Title: Vitis vinifera VIT_02s0025g04250 – Thaumatin-like protein

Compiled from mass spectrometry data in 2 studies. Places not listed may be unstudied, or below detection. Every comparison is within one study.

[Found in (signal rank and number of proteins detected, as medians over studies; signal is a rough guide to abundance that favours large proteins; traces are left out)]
• leaf petiole (Vitis vinifera with Grapevine red blotch virus); rank 590 of 4000 (1 study)
• leaf petiole; rank 620 of 3900 (1 study)
• leaf; rank 570 of 2300 (1 study)
• leaf (Vitis vinifera with Grapevine red blotch virus); rank 610 of 2400 (1 study)
• berry skin (Vitis vinifera with Vitis berlandieri with Vitis riparia); rank 550 of 1000 (1 study)
• berry skin; rank 680 of 1000 (1 study)
• young leaf (Vitis vinifera with Grapevine red blotch virus); rank 1400 of 2400 (1 study)